## yqkB – Uncharacterized protein YqkB, Bacillus subtilis [P54565]

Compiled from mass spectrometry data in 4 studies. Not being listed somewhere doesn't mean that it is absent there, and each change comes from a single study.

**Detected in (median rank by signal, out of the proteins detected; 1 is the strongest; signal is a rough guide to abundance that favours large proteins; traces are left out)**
* cultured cells: #680 of 1600 (3 studies, 340 to 720)
* pellicle biofilm: #1600 of 2500 (1 study)

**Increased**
* Bacillus subtilis PY79 wild-type cells; 3% ethanol (60 min) vs untreated: 1.6x (n=3)
* Bacillus subtilis PY79 cells with clean deletion of rsbRA-rsbS and all other stressosome components; 3% ethanol (60 min) vs untreated, in stressosome deletion strain: 2.6x (n=3)
* Bacillus subtilis PY79 cells with stop codons in rsbRA and rsbS and deletion of other stressosome components; 3% ethanol (60 min) vs untreated, in rsbRA/rsbS stop-codon strain: 2.8x (n=3)